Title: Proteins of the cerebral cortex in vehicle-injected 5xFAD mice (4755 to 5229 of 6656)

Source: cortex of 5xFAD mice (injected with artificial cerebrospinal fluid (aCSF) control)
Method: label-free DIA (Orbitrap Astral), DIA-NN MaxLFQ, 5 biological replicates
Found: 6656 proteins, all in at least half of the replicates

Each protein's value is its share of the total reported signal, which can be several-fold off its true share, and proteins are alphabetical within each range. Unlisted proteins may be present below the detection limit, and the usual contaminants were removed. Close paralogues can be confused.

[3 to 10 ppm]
RIKEN cDNA 5031439G07 gene (5031439G07Rik); Alpha-2-macroglobulin-P (A2m); Serine/threonine-protein kinase LMTK1 (Aatk); Cholesterol transporter ABCA5 (Abca5); Alpha/beta hydrolase domain-containing protein 17C (Abhd17c); Angiotensin-converting enzyme 2 (Ace2); Actin, gamma-enteric smooth muscle (Actg2); Adhesion G protein-coupled receptor E1 (Adgre1); Adhesion G protein-coupled receptor F5 (Adgrf5); Protein argonaute-2 (Ago2); Agrin (Agrn); Allograft inflammatory factor 1-like (Aif1l); A-kinase anchor protein 1, mitochondrial (Akap1); Alpha-1,2-mannosyltransferase ALG9 (Alg9); ALK tyrosine kinase receptor (Alk).
Alkaline phosphatase, tissue-nonspecific isozyme (Alpl); Archaemetzincin-2 (Amz2); Ankyrin repeat and IBR domain-containing protein 1 (Ankib1); Ankyrin repeat domain-containing protein 13A (Ankrd13a); Ankyrin repeat domain-containing protein 13C (Ankrd13c); Ankyrin repeat domain-containing protein 33B (Ankrd33b); Anoctamin-3 (Ano3); Amine oxidase [copper-containing] 3 (Aoc3); AP-1 complex subunit gamma-like 2 (Ap1g2); Adaptor-related protein 5 complex, sigma 1 subunit (Ap5s1); Beta-2-glycoprotein 1 (Apoh); Activity-regulated cytoskeleton-associated protein (Arc); Arginase-1 (Arg1); Rho GTPase-activating protein 23 (Arhgap23); Rho GTPase-activating protein 6 (Arhgap6).
LisH domain-containing protein ARMC9 (Armc9); Arylsulfatase K (Arsk); Arf-GAP with SH3 domain, ANK repeat and PH domain-containing protein 2 (Asap2); Autophagy protein 5 (Atg5); Phospholipid-transporting ATPase 11C (Atp11c); Barrier-to-autointegration factor (Banf1); Integrator complex assembly factor BRAT1 (Brat1); Bromodomain-containing protein 3 (Brd3); Biotinidase (Btd); Complement C1q-like protein 3 (C1ql3); Carbonic anhydrase 13 (Ca13); Carbonic anhydrase 3 (Ca3); Voltage-dependent L-type calcium channel subunit alpha-1C (Cacna1c); Voltage-dependent T-type calcium channel subunit alpha (Cacna1i); Voltage-dependent L-type calcium channel subunit beta-3 (Cacnb3).
Caspase-8 (Casp8); Cytosolic arginine sensor for mTORC1 subunit 2 (Castor2); Coiled-coil domain-containing protein 22 (Ccdc22); Coiled-coil domain-containing protein 32 (Ccdc32); Coiled-coil domain-containing protein 93 (Ccdc93); Cyclin-K (Ccnk); CD109 antigen (Cd109); CD151 antigen (Cd151); H-2 class II histocompatibility antigen gamma chain (Cd74); CD99 antigen (Cd99); Cell division cycle protein 16 homolog (Cdc16); Cell division cycle protein 27 homolog (Cdc27); Cyclin-dependent kinase 16 (Cdk16); Protein CEBPZOS (Cebpzos); Cilia- and flagella-associated protein 300 (Cfap300).
Craniofacial development protein 1 (Cfdp1); Rab proteins geranylgeranyltransferase component A 2 (Chml); Charged multivesicular body protein 4b (Chmp4b); Neuronal acetylcholine receptor subunit beta-2 (Chrnb2); Carbohydrate sulfotransferase 12 (Chst12); Cytosolic iron-sulfur assembly component 2B (Ciao2b); Cartilage intermediate layer protein 1 (Cilp); Citron Rho-interacting kinase (Cit); CDKN1A interacting zinc finger protein 1 (Ciz1); Creatine kinase M-type (Ckm); Claudin-12 (Cldn12); Bis(monoacylglycero)phosphate synthase CLN5 (Cln5); Clustered mitochondria protein homolog (Cluh); Metal transporter CNNM1 (Cnnm1); Metal transporter CNNM2 (Cnnm2).
CCR4-NOT transcription complex subunit 7 (Cnot7); Collagen alpha-1(XVIII) chain (Col18a1); Collagen alpha-1(I) chain (Col1a1); Protoheme IX farnesyltransferase, mitochondrial (Cox10); Cytochrome c oxidase subunit 7A1, mitochondrial (Cox7a1); Cellular retinoic acid-binding protein 2 (Crabp2); Death domain-containing protein CRADD (Cradd); Protein cereblon (Crbn); Histone lysine acetyltransferase CREBBP (Crebbp); Cryptochrome-2 (Cry2); CUB and sushi domain-containing protein 3 (Csmd3); Casein kinase I isoform gamma-2 (Csnk1g2); Casein kinase II subunit alpha' (Csnk2a2); Casein kinase II subunit beta (Csnk2b); CTP synthase 1 (Ctps1).
Cytochrome b-245 chaperone 1 (Cybc1); Dopamine beta-hydroxylase (Dbh); Lipoamide acyltransferase component of branched-chain alpha-keto acid dehydrogenase complex, mitochondrial (Dbt); Protocadherin-16 (Dchs1); mRNA-decapping enzyme 1A (Dcp1a); dCTP pyrophosphatase 1 (Dctpp1); Protein DDI1 homolog 2 (Ddi2); Probable ATP-dependent RNA helicase DDX20 (Ddx20); Peroxisomal 2,4-dienoyl-CoA reductase [(3E)-enoyl-CoA-producing] (Decr2); Diacylglycerol kinase epsilon (Dgke); Delta(24)-sterol reductase (Dhcr24); Dehydrogenase/reductase SDR family member 13 (Dhrs13); Short-chain dehydrogenase/reductase 3 (Dhrs3); ATP-dependent RNA helicase DHX15 (Dhx15); Divergent protein kinase domain 1B (Dipk1b).
Dickkopf-related protein 3 (Dkk3); Dynein, axonemal, heavy chain 11 (Dnah11); DnaJ homolog subfamily C member 12 (Dnajc12); DnaJ homolog subfamily C member 17 (Dnajc17); DnaJ homolog subfamily C member 4 (Dnajc4); Dedicator of cytokinesis protein 11 (Dock11); Protein DPCD (Dpcd); 2-(3-amino-3-carboxypropyl)histidine synthase subunit 1 (Dph1); Diphthine methyl ester synthase (Dph5); Dystrobrevin beta (Dtnb); Cytoplasmic dynein 2 heavy chain 1 (Dync2h1); Dynein light chain Tctex-type 3 (Dynlt3); Early estrogen-induced gene 1 protein (Eeig1); Endonuclease/exonuclease/phosphatase family domain-containing protein 1 (Eepd1); EF-hand domain-containing protein D1 (Efhd1).
EH domain-containing protein 2 (Ehd2); Eukaryotic translation initiation factor 4E transporter (Eif4enif1); Zinc phosphodiesterase ELAC protein 2 (Elac2); ETS domain-containing protein Elk-1 (Elk1); Very long chain fatty acid elongase 7 (Elovl7); Echinoderm microtubule-associated protein-like 4 (Eml4); Protein 4.1 (Epb41); Epoxide hydrolase 4 (Ephx4); Epidermal growth factor receptor substrate 15 (Eps15); ERO1-like protein beta (Ero1b); Electron transfer flavoprotein regulatory factor 1 (Etfrf1); Family with sequence similarity 171, member A1 (Fam171a1); Protein FAM222B (Fam222b); Protein FAM32A (Fam32a); F-box/LRR-repeat protein 17 (Fbxl17).
F-box only protein 7 (Fbxo7); Fermitin family homolog 3 (Fermt3); Fibroblast growth factor 13 (Fgf13); FGGY carbohydrate kinase domain-containing protein (Fggy); Peptidyl-prolyl cis-trans isomerase FKBP11 (Fkbp11); Leucine-rich repeat transmembrane protein FLRT1 (Flrt1); FLYWCH family member 2 (Flywch2); Flavin-containing monooxygenase 5 (Fmo5); Fibronectin type III domain-containing protein 10 (Fndc10); FAD-dependent oxidoreductase domain-containing protein 1 (Foxred1); FRY like transcription coactivator (Fryl); Far upstream element (FUSE) binding protein 3 (Fubp3); FYN-binding protein 1 (Fyb1); GRB2-associated-binding protein 2 (Gab2); N-acetylgalactosaminyltransferase 7 (Galnt7).
H/ACA ribonucleoprotein complex subunit 1 (Gar1); Gem (Nuclear organelle) associated protein 4 (Gemin4); GDNF family receptor alpha-1 (Gfra1); Beta-galactosidase-1-like protein (Glb1l); Cytokine-like nuclear factor N-PAC (Glyr1); Mannose-1-phosphate guanylyltransferase regulatory subunit alpha (Gmppa); Golgi SNAP receptor complex member 1 (Gosr1); Golgi SNAP receptor complex member 2 (Gosr2); Lysosomal cholesterol signaling protein (Gpr155); Uracil nucleotide/cysteinyl leukotriene receptor (Gpr17); G-protein-signaling modulator 1 (Gpsm1); Metabotropic glutamate receptor 8 (Grm8); Growth hormone-regulated TBC protein 1 (Grtp1); Germ cell-specific gene 1-like protein (Gsg1l); Eukaryotic peptide chain release factor GTP-binding subunit ERF3B (Gspt2).
GTP-binding protein 8 (Gtpbp8); GDH/6PGL endoplasmic bifunctional protein (H6pd); 2-hydroxyacyl-CoA lyase 1 (Hacl1); Hyaluronan and proteoglycan link protein 4 (Hapln4); Histone acetyltransferase type B catalytic subunit (Hat1); Hepatitis A virus cellular receptor 2 homolog (Havcr2); HCLS1-associated protein X-1 (Hax1); Tyrosine-protein kinase HCK (Hck); Potassium/sodium hyperpolarization-activated cyclic nucleotide-gated channel 4 (Hcn4); HEAT repeat-containing protein 3 (Heatr3); Protein HEG homolog 1 (Heg1); Hereditary hemochromatosis protein homolog (Hfe); Protein HGH1 homolog (Hgh1); Hypermethylated in cancer 2 protein (Hic2); Hexokinase HKDC1 (Hkdc1).
Heterogeneous nuclear ribonucleoprotein R (Hnrnpr); Serine protease HTRA1 (Htra1); Islet cell autoantigen 1 (Ica1); Probable gluconokinase (Idnk); Antiviral innate immune response effector IFIT1 (Ifit1); Intraflagellar transport protein 25 homolog (Ift25); Insulin-like growth factor 1 receptor (Igf1r); Immunoglobulin kappa variable 10-96 (Igkv10-96); Immunoglobulin kappa chain variable 13-84 (Igkv13-84); IgLON family member 5 (Iglon5); Interleukin-33 (Il33); Interleukin-6 receptor subunit beta (Il6st); IQ calmodulin-binding motif-containing protein 1 (Iqcb1); Immunity-related GTPase family M protein 2 (Irgm2); Integrin beta-3 (Itgb3).
Inositol 1,4,5-trisphosphate-gated calcium channel ITPR3 (Itpr3); Tyrosine-protein kinase JAK1 (Jak1); Josephin-1 (Josd1); KN motif and ankyrin repeat domain-containing protein 4 (Kank4); Potassium voltage-gated channel subfamily KQT member 5 (Kcnq5); Keratinocyte-associated transmembrane protein 2 (Kct2); BTB/POZ domain-containing protein KCTD8 (Kctd8); Kelch-like protein 3 (Klhl3); Kelch-like protein 9 (Klhl9); Kallikrein related-peptidase 6 (Klk6); Histone-lysine N-methyltransferase 2D (Kmt2d); KICSTOR complex protein kaptin (Kptn); Kynureninase (Kynu); Lymphocyte cytosolic protein 2 (Lcp2); Leukemia inhibitory factor receptor (Lifr).
Lethal(2) giant larvae protein homolog 1 (Llgl1); Leucine-rich repeat-containing protein 7 (Lrrc7); Leucine-rich repeat-containing protein 75A (Lrrc75a); Volume-regulated anion channel subunit LRRC8C (Lrrc8c); Protein LSM14 homolog B (Lsm14b); Core histone macro-H2A.1 (Macroh2a1); Endoplasmic reticulum mannosyl-oligosaccharide 1,2-alpha-mannosidase (Man1b1); Mitogen-activated protein kinase 11 (Mapk11); Mitogen-activated protein kinase 12 (Mapk12); C-Jun-amino-terminal kinase-interacting protein 3 (Mapk8ip3); E3 ubiquitin-protein ligase MARCHF5 (Marchf5); MAP/microtubule affinity-regulating kinase 4 (Mark4); Methyl-CpG-binding protein 2 (Mecp2); Multiple epidermal growth factor-like domains protein 9 (Megf9); Methyltransferase like 27 (Mettl27).
Major facilitator superfamily domain-containing protein 8 (Mfsd8); Mortality factor 4-like protein 1 (Morf4l1); Mortality factor 4-like protein 2 (Morf4l2); MORN repeat-containing protein 4 (Morn4); Myeloperoxidase (Mpo); Large ribosomal subunit protein uL13m (Mrpl13); Large ribosomal subunit protein uL15m (Mrpl15); Large ribosomal subunit protein uL18m (Mrpl18); Large ribosomal subunit protein uL4m (Mrpl4); Large ribosomal subunit protein mL62 (Mrpl58); Small ribosomal subunit protein bS1m (Mrps28); Small ribosomal subunit protein mS31 (Mrps31); Magnesium transporter MRS2 homolog, mitochondrial (Mrs2); Methionine-R-sulfoxide reductase B3, mitochondrial (Msrb3); Metastasis-associated protein MTA3 (Mta3).
Mitochondrial ribosome-associated GTPase 1 (Mtg1); Methenyltetrahydrofolate synthase domain-containing protein (Mthfsd); 5-formyltetrahydrofolate cyclo-ligase (Mthfsl); Myotubularin (Mtm1); Methionine synthase (Mtr); Multivesicular body subunit 12A (Mvb12a); Matrix remodeling-associated protein 8 (Mxra8); Myosin-10 (Myh10); Myosin-9 (Myh9); Myosin light chain 4 (Myl4); N-acetylated-alpha-linked acidic dipeptidase 2 (Naalad2); NAD kinase 2, mitochondrial (Nadk2); Nuclear receptor corepressor 1 (Ncor1); Nectin-2 (Nectin2); E3 ubiquitin-protein ligase NEDD4 (Nedd4).
Nuclear factor of activated T-cells 5 (Nfat5); Peptide-N(4)-(N-acetyl-beta-glucosaminyl)asparagine amidase (Ngly1); NHS-like protein 1 (Nhsl1); Neuroligin-1 (Nlgn1); Nitric oxide synthase 1 (Nos1); Neurogenic locus notch homolog protein 1 (Notch1); Nuclear protein localization protein 4 homolog (Nploc4); Neuropilin-2 (Nrp2); Netrin-G1 (Ntng1); Peroxisomal coenzyme A diphosphatase NUDT7 (Nudt7); Mitochondrial coenzyme A diphosphatase NUDT8 (Nudt8); FMR1-interacting protein NUFIP2 (Nufip2); Neuronal tyrosine-phosphorylated phosphoinositide-3-kinase adapter 2 (Nyap2); Inositol polyphosphate 5-phosphatase OCRL (Ocrl); ORM1-like protein 3 (Ormdl3).
Oxysterol-binding protein-related protein 10 (Osbpl10); Protein OSCP1 (Oscp1); Deubiquitinase OTUD6B (Otud6b); Inactive ubiquitin thioesterase OTULINL (Otulinl); ATPase PAAT (Paat); Palladin (Palld); Paralemmin-3 (Palm3); Palmdelphin (Palmd); Pantothenate kinase 1 (Pank1); Poly [ADP-ribose] polymerase 1 (Parp1); PAX3- and PAX7-binding protein 1 (Paxbp1); Pre-B-cell leukemia transcription factor 1 (Pbx1); Poly(rC)-binding protein 4 (Pcbp4); Protocadherin-19 (Pcdh19); Protocadherin gamma C3 (Pcdhgc3).
mRNA (2'-O-methyladenosine-N(6)-)-methyltransferase (Pcif1); Programmed cell death protein 4 (Pdcd4); Dual specificity calcium/calmodulin-dependent 3',5'-cyclic nucleotide phosphodiesterase 1C (Pde1c); PDZ and LIM domain protein 7 (Pdlim7); Platelet endothelial cell adhesion molecule (Pecam1); Plasmanylethanolamine desaturase 1 (Peds1); Peroxisomal membrane protein PEX14 (Pex14); GPI-N-acetylgalactosamine transferase PGAP4 (Pgap4); CDP-diacylglycerol--glycerol-3-phosphate 3-phosphatidyltransferase, mitochondrial (Pgs1); Phosphatase and actin regulator (Phactr2); Glucosaminyl-phosphatidylinositol-acyltransferase PIGW (Pigw); Membrane-associated phosphatidylinositol transfer protein 2 (Pitpnm2); 1-phosphatidylinositol 4,5-bisphosphate phosphodiesterase beta-3 (Plcb3); Plectin (Plec); Pleckstrin homology domain-containing family B member 1 (Plekhb1).
Phospholipid phosphatase 1 (Plpp1); Phospholipid phosphatase-related protein type 5 (Plppr5); PNMA family member 8B (Pnma8b); Purine nucleoside phosphorylase (Pnp2); Polyribonucleotide nucleotidyltransferase 1, mitochondrial (Pnpt1); DNA-directed RNA polymerases I, II, and III subunit RPABC3 (Polr2h); Proteasome maturation protein (Pomp); Peptidyl-prolyl cis-trans isomerase-like 3 (Ppil3); Protein phosphatase 1 regulatory subunit 12A (Ppp1r12a); Protein phosphatase 1 regulatory subunit 21 (Ppp1r21); Serine/threonine-protein phosphatase 2A 65 kDa regulatory subunit A beta isoform (Ppp2r1b); Protein kinase C delta type (Prkcd); Mitochondrial ribonuclease P catalytic subunit (Prorp); Pre-mRNA-splicing factor 18 (Prpf18); Pre-mRNA-processing factor 39 (Prpf39).
PH and SEC7 domain-containing protein 2 (Psd2); Pentatricopeptide repeat-containing protein 1, mitochondrial (Ptcd1); Small ribosomal subunit protein mS39 (Ptcd3); Phosphatidylinositol 3,4,5-trisphosphate 3-phosphatase and dual-specificity protein phosphatase PTEN (Pten); Protein tyrosine phosphatase type IVA 1 (Ptp4a1); Tyrosine-protein phosphatase non-receptor type 2 (Ptpn2); Tyrosine-protein phosphatase non-receptor type 6 (Ptpn6); Glycogen phosphorylase, liver form (Pygl); Uncharacterized protein C1orf50 homolog (Q5EBG8); Protein C3orf33 homolog (Q8BN57); UPF0415 protein C7orf25 homolog (Q91WD4); Small membrane A-kinase anchor protein (Q9CPS8); R3H and coiled-coil domain-containing protein 1 (R3hcc1); R3H domain containing 1 (R3hdm1); Ras-related protein Rab-26 (Rab26).
Ras-related protein Rab-2B (Rab2b); Ras-related protein Rab-32 (Rab32); Rab-like protein 2A (Rabl2); Rab-like protein 3 (Rabl3); E3 SUMO-protein ligase RanBP2 (Ranbp2); Ras GTPase-activating protein 2 (Rasa2); Splicing factor 45 (Rbm17); RNA-binding protein 25 (Rbm25); RNA-binding protein 39 (Rbm39); RNA binding motif protein, X-linked-like-1 (Rbmxl1); Calcipressin-2 (Rcan2); Reticulocalbin-3 (Rcn3); Replication factor C subunit 5 (Rfc5); Transcription factor RFX3 (Rfx3); DNA-binding protein Rfx5 (Rfx5).
Regulator of G-protein signaling 19 (Rgs19); Regulator of G-protein signaling 8 (Rgs8); Chaperone Ric-8B (Ric8b); Ribonuclease H2 subunit A (Rnaseh2a); E3 ubiquitin-protein ligase RNF213 (Rnf213); Rho-associated protein kinase 2 (Rock2); Replication protein A 32 kDa subunit (Rpa2); RNA polymerase II-associated protein 1 (Rpap1); RNA polymerase II-associated protein 3 (Rpap3); Large ribosomal subunit protein eL13 (Rpl13); Large ribosomal subunit protein eL8 (Rpl7a); Small ribosomal subunit protein uS15 (Rps13); Small ribosomal subunit protein eS21 (Rps21); Small ribosomal subunit protein eS4 (Rps4x); Small ribosomal subunit protein uS7 (Rps5).
Small ribosomal subunit protein uS4 (Rps9); Reticulon-4 receptor-like 1 (Rtn4rl1); RUN and FYVE domain-containing protein 1 (Rufy1); Sacsin (Sacs); Sterile alpha motif domain-containing protein 14 (Samd14); Histone deacetylase complex subunit SAP130 (Sap130); Store-operated calcium entry-associated regulatory factor (Saraf); Sodium channel modifier 1 (Scnm1); Semaphorin-4C (Sema4c); Semaphorin-4F (Sema4f); Protein SERAC1 (Serac1); NK13 (Serpinb6b); Secreted frizzled-related protein 1 (Sfrp1); Epsilon-sarcoglycan (Sgce); SH3 and PX domain-containing protein 2A (Sh3pxd2a).
Signal-induced proliferation-associated protein 1 (Sipa1); SLAIN motif-containing protein 2 (Slain2); Sialin (Slc17a5); Vesicular glutamate transporter 3 (Slc17a8); Organic anion transporter 3 (Slc22a8); Sodium bicarbonate cotransporter 3 (Slc4a7); Sodium/calcium exchanger 3 (Slc8a3); Solute carrier organic anion transporter family member 1C1 (Slco1c1); STE20-like serine/threonine-protein kinase (Slk); Mothers against decapentaplegic homolog 5 (Smad5); Small acidic protein (Smap); Nonsense-mediated mRNA decay factor SMG7 (Smg7); Nonsense-mediated mRNA decay factor SMG9 (Smg9); SPARC-related modular calcium-binding protein 1 (Smoc1); SNF-related serine/threonine-protein kinase (Snrk).
Sorting nexin-10 (Snx10); Sorting nexin-27 (Snx27); Sorbin and SH3 domain-containing protein 1 (Sorbs1); Spermatogenesis-associated protein 2 (Spata2); Msx2-interacting protein (Spen); Sphingosine kinase 1 (Sphk1); Sprouty-related, EVH1 domain-containing protein 1 (Spred1); Protein sprouty homolog 4 (Spry4); Serine palmitoyltransferase 2 (Sptlc2); Sarcospan (Sspn); CMP-N-acetylneuraminate-beta-galactosamide-alpha-2,3-sialyltransferase 4 (St3gal4); Alpha-N-acetylneuraminide alpha-2,8-sialyltransferase (St8sia1); Cohesin subunit SA-1 (Stag1); StAR-related lipid transfer protein 4 (Stard4); Metalloreductase STEAP4 (Steap4).
Serine/threonine-protein kinase STK11 (Stk11); CST complex subunit STN1 (Stn1); Syntaxin-16 (Stx16); Syntaxin-18 (Stx18); Syntaxin-2 (Stx2); Syntaxin-3 (Stx3); SUN domain-containing ossification factor (Suco); Succinyl-CoA:glutarate CoA-transferase (Sugct); Synaptotagmin-3 (Syt3); Tafazzin (Tafazzin); Protein TANC1 (Tanc1); TBC1 domain family member 20 (Tbc1d20); TBC1 domain family member 23 (Tbc1d23); TBC1 domain family member 25 (Tbc1d25); TBC1 domain family member 7 (Tbc1d7).
Transducin beta-like protein 2 (Tbl2); Transcription elongation factor A protein-like 3 (Tceal3); T-complex protein 11-like protein 2 (Tcp11l2); Tectonin beta-propeller repeat-containing protein 1 (Tecpr1); Tuftelin-interacting protein 11 (Tfip11); Transforming growth factor-beta receptor-associated protein 1 (Tgfbrap1); T-cell-specific guanine nucleotide triphosphate-binding protein 2 (Tgtp2/Tgtp1); TM2 domain-containing protein 3 (Tm2d3); Delta(14)-sterol reductase TM7SF2 (Tm7sf2); Transmembrane and coiled-coil domain-containing protein 6 (Tmco6); Transmembrane protein 169 (Tmem169); Transmembrane protein 179 (Tmem179); Transmembrane protein 192 (Tmem192); Transmembrane protein 209 (Tmem209); Transmembrane protein 278 (Tmem278).
Transmembrane protein 50B (Tmem50b); Transmembrane protein 59-like (Tmem59l); Transmembrane protein 94 (Tmem94); Transmembrane protein with metallophosphoesterase domain (Tmppe); Transmembrane and ubiquitin-like domain-containing protein 2 (Tmub2); Tumor necrosis factor alpha-induced protein 8 (Tnfaip8); Tripeptidyl-peptidase 1 (Tpp1); Tumor necrosis factor receptor type 1-associated DEATH domain protein (Tradd); Pro-thyrotropin-releasing hormone (Trh); Hamartin (Tsc1); Tetratricopeptide repeat protein 27 (Ttc27); Alpha-tocopherol transfer protein (Ttpa); Tubby protein (Tub); Thioredoxin-like protein 4A (Txnl4a); Ubiquitin-like modifier-activating enzyme 7 (Uba7).
NEDD8-conjugating enzyme UBE2F (Ube2f); Ufm1-specific protease 2 (Ufsp2); Protein unc-13 homolog A (Unc13a); Protein unc-45 homolog A (Unc45a); Uridine phosphorylase 1 (Upp1); Ubiquitin carboxyl-terminal hydrolase 39 (Usp39); Vesicle-associated membrane protein 8 (Vamp8); Protein N-lysine methyltransferase METTL21D (Vcpkmt); VIP peptides (Vip); Vomeronasal 2, receptor 18 (Vmn2r18); Intermembrane lipid transfer protein VPS13A (Vps13a); Vacuolar protein sorting-associated protein 33B (Vps33b); Vacuolar protein sorting-associated protein 37B (Vps37b); Vacuolar protein sorting-associated protein 8 homolog (Vps8); von Willebrand factor (Vwf).
WASH complex subunit 1 (Washc1); WD repeat and FYVE domain-containing protein 3 (Wdfy3); Ribosome biogenesis protein WDR12 (Wdr12); WD repeat domain phosphoinositide-interacting protein 4 (Wdr45); WD repeat-containing protein 82 (Wdr82); YEATS domain-containing protein 2 (Yeats2); Palmitoyltransferase ZDHHC23 (Zdhhc23); Zinc finger RNA-binding protein (Zfr); Zinc-regulated GTPase metalloprotein activator 1 (Zng1); Zinc finger SWIM domain-containing protein 8 (Zswim8).